Triticum aestivum S5 DRBM domain-containing protein (LOC123062616)

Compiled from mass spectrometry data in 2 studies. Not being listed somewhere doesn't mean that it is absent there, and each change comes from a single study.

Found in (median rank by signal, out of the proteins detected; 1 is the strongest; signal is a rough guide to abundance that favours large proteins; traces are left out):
  leaf — #2000 of 4100 (1 study)
  root — #3400 of 6100 (1 study)

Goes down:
  leaves of hydroponically grown wheat seedlings (cultivar Leningradskaya 6) | drought (20% PEG-6000, 8 days) vs control | 1.5× (n=3)